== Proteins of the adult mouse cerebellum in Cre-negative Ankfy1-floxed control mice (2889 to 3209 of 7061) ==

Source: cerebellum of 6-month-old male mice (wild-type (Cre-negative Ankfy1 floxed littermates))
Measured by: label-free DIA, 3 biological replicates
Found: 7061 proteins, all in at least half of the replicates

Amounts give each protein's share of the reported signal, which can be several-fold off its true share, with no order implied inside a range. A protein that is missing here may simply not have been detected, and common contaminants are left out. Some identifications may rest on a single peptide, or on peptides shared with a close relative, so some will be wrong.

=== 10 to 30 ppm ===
Aatk (Serine/threonine-protein kinase LMTK1); Abcb8 (Mitochondrial potassium channel ATP-binding subunit); Abce1 (ATP-binding cassette sub-family E member 1); Abhd4 ((Lyso)-N-acylphosphatidylethanolamine lipase); Abhd6 (Monoacylglycerol lipase ABHD6); Acbd5 (Acyl-CoA-binding domain-containing protein 5); Acbd6 (Acyl-CoA-binding domain-containing protein 6); Actg2 (Actin, gamma-enteric smooth muscle); Adam10 (Disintegrin and metalloproteinase domain-containing protein 10); Adck1 (AarF domain-containing protein kinase 1); Adcy9 (Adenylate cyclase type 9); Agfg2 (Arf-GAP domain and FG repeat-containing protein 2); Akap10 (A-kinase anchor protein 10, mitochondrial); Akt1s1 (Proline-rich AKT1 substrate 1); Amdhd2 (N-acetylglucosamine-6-phosphate deacetylase).
Ankh (Mineralization regulator ANKH); Anp32e (Acidic leucine-rich nuclear phosphoprotein 32 family member E); Anxa11 (Annexin A11); Apip (Methylthioribulose-1-phosphate dehydratase); Aprt (Adenine phosphoribosyltransferase); Arap1 (Arf-GAP with Rho-GAP domain, ANK repeat and PH domain-containing protein 1); Arfgef2 (Brefeldin A-inhibited guanine nucleotide-exchange protein 2); Arhgef12 (Rho guanine nucleotide exchange factor 12); Arhgef9 (Rho guanine nucleotide exchange factor 9); Arid1b (AT-rich interactive domain-containing protein 1B); Arl2bp (ADP-ribosylation factor-like protein 2-binding protein); Arl5a (ADP-ribosylation factor-like protein 5A); Armc6 (Armadillo repeat-containing protein 6); Atcay (Caytaxin); Atpaf1 (ATP synthase mitochondrial F1 complex assembly factor 1).
Bad (Bcl2-associated agonist of cell death); Bax (Apoptosis regulator BAX); Bcas3 (BCAS3 microtubule associated cell migration factor); Bcl7a (B-cell CLL/lymphoma 7 protein family member A); Brd4 (Bromodomain-containing protein 4); C2cd2l (Phospholipid transfer protein C2CD2L); Cacng7 (Voltage-dependent calcium channel gamma-7 subunit); Camlg (Guided entry of tail-anchored proteins factor CAMLG); Camsap2 (Calmodulin-regulated spectrin-associated protein 2); Ccdc136 (Coiled-coil domain-containing protein 136); Ccdc22 (Coiled-coil domain-containing protein 22); Ccdc88a (Girdin); Ccs (Copper chaperone for superoxide dismutase); Cd38 (ADP-ribosyl cyclase/cyclic ADP-ribose hydrolase 1); Cdc23 (Cell division cycle protein 23 homolog).
Cdc26 (Anaphase-promoting complex subunit CDC26); Cdc42bpa (Serine/threonine-protein kinase MRCK alpha); Cdc42ep1 (Cdc42 effector protein 1); Cdk19 (Cyclin-dependent kinase 19); Cfap20 (Cilia- and flagella-associated protein 20); Cherp (Calcium homeostasis endoplasmic reticulum protein); Chkb (Choline/ethanolamine kinase); Chmp6 (Charged multivesicular body protein 6); Clcn3 (H(+)/Cl(-) exchange transporter 3); Clcn4 (H(+)/Cl(-) exchange transporter 4); Clpp (ATP-dependent Clp protease proteolytic subunit, mitochondrial); Clstn1 (Calsyntenin-1); Clu (Clusterin); Cluh (Clustered mitochondria protein homolog); Cnnm2 (Metal transporter CNNM2).
Cnst (Consortin); Cntnap4 (Contactin-associated protein-like 4); Coa7 (Cytochrome c oxidase assembly factor 7); Coil (Coilin); Col1a1 (Collagen alpha-1(I) chain); Cpne1 (Copine-1); Cpne2 (Copine-2); Cpne6 (Copine-6); Cpped1 (Serine/threonine-protein phosphatase CPPED1); Crip2 (Cysteine-rich protein 2); Ctdspl2 (CTD small phosphatase-like protein 2); Ctnna1 (Catenin alpha-1); Ctps1 (CTP synthase 1); Ctsz (Cathepsin Z); Cttnbp2 (Cortactin-binding protein 2).
Cul4a (Cullin-4A); Cul7 (Cullin-7); Daam1 (Disheveled-associated activator of morphogenesis 1); Dab2ip (Disabled homolog 2-interacting protein); Dap3 (Small ribosomal subunit protein mS29); Dbndd2 (Dysbindin domain-containing protein 2); Ddi2 (Protein DDI1 homolog 2); Dennd11 (DENN domain-containing protein 11); Denr (Density-regulated protein); Derpc (Decreased expression in renal and prostate cancer protein); Dhrs7 (Dehydrogenase/reductase SDR family member 7); Diaph1 (Protein diaphanous homolog 1); Dkc1 (H/ACA ribonucleoprotein complex subunit DKC1); Dlgap1 (Disks large-associated protein 1); Dnm2 (Dynamin-2).
Dpm1 (Dolichol-phosphate mannosyltransferase subunit 1); Dpp7 (Dipeptidyl peptidase 2); Dtd2 (D-aminoacyl-tRNA deacylase 2); Efl1 (Elongation factor-like GTPase 1); Efnb3 (Ephrin-B3); Eif2a (Eukaryotic translation initiation factor 2A); Eif2b5 (Translation initiation factor eIF2B subunit epsilon); Eif2s2 (Eukaryotic translation initiation factor 2 subunit 2); Eif5b (Eukaryotic translation initiation factor 5B); Elavl2 (ELAV-like protein 2); Elp2 (Elongator complex protein 2); Emc3 (ER membrane protein complex subunit 3); Emc6 (ER membrane protein complex subunit 6); Ephb2 (Ephrin type-B receptor 2); Etf1 (Eukaryotic peptide chain release factor subunit 1).
Fam136a (Protein FAM136A); Fam171b (Protein FAM171B); Fam210b (Protein FAM210B, mitochondrial); Fam234a (Protein FAM234A); Flywch1 (FLYWCH-type zinc finger-containing protein 1); Fmnl1 (Formin-like protein 1); Fmr1 (Fragile X messenger ribonucleoprotein 1); Foxo3 (Forkhead box protein O3); Fuom (Fucose mutarotase); Fxn (Frataxin, mitochondrial); Fxr2 (RNA-binding protein FXR2); Gabrg2 (Gamma-aminobutyric acid receptor subunit gamma-2); Galk1 (Galactokinase); Gfer (FAD-linked sulfhydryl oxidase ALR); Gipc1 (PDZ domain-containing protein GIPC1).
Gjc3 (Gap junction gamma-3 protein); Gmeb2 (Glucocorticoid modulatory element-binding protein 2); Gmpr (GMP reductase 1); Grin1 (Glutamate receptor ionotropic, NMDA 1); Guf1 (Translation factor Guf1, mitochondrial); Guk1 (Guanylate kinase); Hccs (Holocytochrome c-type synthase); Hdac6 (Protein deacetylase HDAC6); Hdgfl3 (Hepatoma-derived growth factor-related protein 3); Hebp1 (Heme-binding protein 1); Hebp2 (Heme-binding protein 2); Higd1a (HIG1 domain family member 1A, mitochondrial); Hscb (Iron-sulfur cluster co-chaperone protein HscB); Hspb8 (Heat shock protein beta-8); Hspbp1 (Hsp70-binding protein 1).
Igbp1 (Immunoglobulin-binding protein 1); Ilk (Scaffold protein ILK); Ilvbl (2-hydroxyacyl-CoA lyase 2); Ipo4 (Importin-4); Irf2bpl (Probable E3 ubiquitin-protein ligase IRF2BPL); Itgb1 (Integrin beta-1); Itih5 (Inter-alpha-trypsin inhibitor heavy chain H5); Jmjd1c (Probable JmjC domain-containing histone demethylation protein 2C); Kctd8 (BTB/POZ domain-containing protein KCTD8); Kdsr (3-ketodihydrosphingosine reductase); Kif3a (Kinesin-like protein KIF3A); Kifbp (KIF-binding protein); Kyat1 (Kynurenine--oxoglutarate transaminase 1); Lama2 (Laminin subunit alpha-2); Larp1 (La-related protein 1).
Lin7b (Protein lin-7 homolog B); Lmf1 (Lipase maturation factor 1); Lpp (Lipoma-preferred partner homolog); Lrrc40 (Leucine-rich repeat-containing protein 40); Lsm14b (Protein LSM14 homolog B); Lsm7 (U6 snRNA-associated Sm-like protein LSm7); Lysmd1 (LysM and putative peptidoglycan-binding domain-containing protein 1); Lzic (Protein LZIC); Manf (Mesencephalic astrocyte-derived neurotrophic factor); Map7 (Ensconsin); Mblac2 (Acyl-coenzyme A thioesterase MBLAC2); Mcat (Malonyl-CoA-acyl carrier protein transacylase, mitochondrial); Mctp1 (Multiple C2 and transmembrane domain-containing protein 1); Meaf6 (Chromatin modification-related protein MEAF6); Mef2d (Myocyte-specific enhancer factor 2D).
Mfap1a (Microfibrillar-associated protein 1A); Mink1 (Misshapen-like kinase 1); Mix23 (Protein MIX23); Mpc1 (Mitochondrial pyruvate carrier 1); Mrpl15 (Large ribosomal subunit protein uL15m); Mrpl23 (Large ribosomal subunit protein uL23m); Mrps22 (Small ribosomal subunit protein mS22); Mtmr9 (Myotubularin-related protein 9); Mtpn (Myotrophin); Mtss2 (Protein MTSS 2); Mybbp1a (Myb-binding protein 1A); Naaa (N-acylethanolamine-hydrolyzing acid amidase); Nagk (N-acetyl-D-glucosamine kinase); Ngly1 (Peptide-N(4)-(N-acetyl-beta-glucosaminyl)asparagine amidase); Nmt2 (Glycylpeptide N-tetradecanoyltransferase 2).
Npepl1 (Probable aminopeptidase NPEPL1); Nrdc (Nardilysin); Nsdhl (Sterol-4-alpha-carboxylate 3-dehydrogenase, decarboxylating); Nudt16l1 (Tudor-interacting repair regulator protein); Olfm3 (Noelin-3); Opalin (Opalin); Osbpl6 (Oxysterol-binding protein-related protein 6); Papss1 (Bifunctional 3'-phosphoadenosine 5'-phosphosulfate synthase 1); Pbdc1 (Protein PBDC1); Pdcl (Phosducin-like protein); Pde1b (Dual specificity calcium/calmodulin-dependent 3',5'-cyclic nucleotide phosphodiesterase 1B); Pex5 (Peroxisomal targeting signal 1 receptor); Pfdn5 (Prefoldin subunit 5); Pgbd5 (PiggyBac transposable element-derived protein 5); Pgk2 (Phosphoglycerate kinase 2).
Pgm2 (Phosphopentomutase); Pgm5 (Phosphoglucomutase-like protein 5); Phc2 (Polyhomeotic-like protein 2); Phf2 (Lysine-specific demethylase PHF2); Phlpp2 (PH domain leucine-rich repeat-containing protein phosphatase 2); Pigk (GPI-anchor transamidase); Pik3r4 (Phosphoinositide 3-kinase regulatory subunit 4); Pja2 (E3 ubiquitin-protein ligase Praja-2); Plcg1 (1-phosphatidylinositol 4,5-bisphosphate phosphodiesterase gamma-1); Plekho2 (Pleckstrin homology domain-containing family O member 2); Plrg1 (Pleiotropic regulator 1); Pmm1 (Phosphomannomutase 1); Poldip2 (Polymerase delta-interacting protein 2); Polr2h (DNA-directed RNA polymerases I, II, and III subunit RPABC3); Prpf31 (U4/U6 small nuclear ribonucleoprotein Prp31).
Prpf38a (Pre-mRNA-splicing factor 38A); Prpf4 (U4/U6 small nuclear ribonucleoprotein Prp4); Prpf40a (Pre-mRNA-processing factor 40 homolog A); Psd (PH and SEC7 domain-containing protein 1); Psen2 (Presenilin-2); Psme2 (Proteasome activator complex subunit 2); Psme3ip1 (PSME3-interacting protein); Psmf1 (Proteasome inhibitor PI31 subunit); Pten (Phosphatidylinositol 3,4,5-trisphosphate 3-phosphatase and dual-specificity protein phosphatase PTEN); Ptgds (Prostaglandin-H2 D-isomerase); Ptpn9 (Tyrosine-protein phosphatase non-receptor type 9); Pycr2 (Pyrroline-5-carboxylate reductase 2); Q8K207 (Uncharacterized protein C1orf21 homolog); Rab13 (Ras-related protein Rab-13); Rabepk (Rab9 effector protein with kelch motifs).
Rap1b (Ras-related protein Rap-1b); Rbm12 (RNA-binding protein 12); Rbm26 (RNA-binding protein 26); Rbm4b (RNA-binding protein 4B); Reep1 (Receptor expression-enhancing protein 1); Rer1 (Protein RER1); Rhob (Rho-related GTP-binding protein RhoB); Ric8a (Chaperone Ric-8A); Rnf214 (RING finger protein 214); Rpa2 (Replication protein A 32 kDa subunit); Rps28 (Small ribosomal subunit protein eS28); Rsu1 (Ras suppressor protein 1); Rtn4ip1 (NAD(P)H oxidoreductase RTN4IP1, mitochondrial); Rundc3a (RUN domain-containing protein 3A); Samhd1 (Deoxynucleoside triphosphate triphosphohydrolase SAMHD1).
Scly (Selenocysteine lyase); Sec11a (Signal peptidase complex catalytic subunit SEC11A); Sec13 (Protein SEC13 homolog); Sec14l2 (SEC14-like protein 2); Seh1l (Nucleoporin SEH1); Sel1l (Protein sel-1 homolog 1); Serpinh1 (Serpin H1); Setd1a (Histone-lysine N-methyltransferase SETD1A); Sf1 (Splicing factor 1); Shank3 (SH3 and multiple ankyrin repeat domains protein 3); Shf (SH2 domain-containing adapter protein F); Shmt1 (Serine hydroxymethyltransferase, cytosolic); Sirt5 (NAD-dependent protein deacylase sirtuin-5, mitochondrial); Slc12a4 (Solute carrier family 12 member 4); Slc13a5 (Na(+)/citrate cotransporter).
Slc17a6 (Vesicular glutamate transporter 2); Slc25a10 (Mitochondrial dicarboxylate carrier); Slc25a36 (Solute carrier family 25 member 36); Slc25a42 (Mitochondrial coenzyme A transporter SLC25A42); Slc39a6 (Zinc transporter ZIP6); Slc6a5 (Sodium- and chloride-dependent glycine transporter 2); Slc7a2 (Cationic amino acid transporter 2); Slmap (Sarcolemmal membrane-associated protein); Smad3 (Mothers against decapentaplegic homolog 3); Smad4 (Mothers against decapentaplegic homolog 4); Smad5 (Mothers against decapentaplegic homolog 5); Smap1 (Stromal membrane-associated protein 1); Smim12 (Small integral membrane protein 12); Smndc1 (Survival of motor neuron-related-splicing factor 30); Smpd1 (Sphingomyelin phosphodiesterase).
Snap23 (Synaptosomal-associated protein 23); Snph (Syntaphilin); Snrk (SNF-related serine/threonine-protein kinase); Snrpb2 (U2 small nuclear ribonucleoprotein B''); Snx17 (Sorting nexin-17); Son (Protein SON); Spock2 (Testican-2); Spryd7 (SPRY domain-containing protein 7); Stag1 (Cohesin subunit SA-1); Stk39 (STE20/SPS1-related proline-alanine-rich protein kinase); Stmn2 (Stathmin-2); Strbp (Spermatid perinuclear RNA-binding protein); Strn (Striatin); Stx16 (Syntaxin-16); Stxbp6 (Syntaxin-binding protein 6).
Sumo1 (Small ubiquitin-related modifier 1); Svop (Synaptic vesicle 2-related protein); Tamm41 (Phosphatidate cytidylyltransferase, mitochondrial); Tango2 (Transport and Golgi organization 2 homolog); Tbc1d9b (TBC1 domain family member 9B); Tdrkh (Tudor and KH domain-containing protein); Tiam1 (Rho guanine nucleotide exchange factor TIAM1); Timm10b (Mitochondrial import inner membrane translocase subunit Tim10 B); Tnpo1 (Transportin-1); Tnpo3 (Transportin-3); Trim9 (E3 ubiquitin-protein ligase TRIM9); Tspan9 (Tetraspanin-9); Tstd3 (Thiosulfate sulfurtransferase/rhodanese-like domain-containing protein 3); Txnl4a (Thioredoxin-like protein 4A); Ubac1 (Ubiquitin-associated domain-containing protein 1).
Ubap2l (Ubiquitin-associated protein 2-like); Ube2f (NEDD8-conjugating enzyme UBE2F); Urod (Uroporphyrinogen decarboxylase); Usp12 (Ubiquitin carboxyl-terminal hydrolase 12); Usp24 (Ubiquitin carboxyl-terminal hydrolase 24); Usp39 (Ubiquitin carboxyl-terminal hydrolase 39); Vac14 (Protein VAC14 homolog); Vps11 (Vacuolar protein sorting-associated protein 11 homolog); Vps13a (Intermembrane lipid transfer protein VPS13A); Vps26c (Vacuolar protein sorting-associated protein 26C); Vps28 (Vacuolar protein sorting-associated protein 28 homolog); Vps53 (Vacuolar protein sorting-associated protein 53 homolog); Wdfy3 (WD repeat and FYVE domain-containing protein 3); Wdr13 (WD repeat-containing protein 13); Wwox (WW domain-containing oxidoreductase).
Yap1 (Transcriptional coactivator YAP1); Zdhhc17 (Palmitoyltransferase ZDHHC17); Zdhhc5 (Palmitoyltransferase ZDHHC5); Zmat2 (Zinc finger matrin-type protein 2); Zmpste24 (CAAX prenyl protease 1 homolog); Znf703 (Zinc finger protein 703).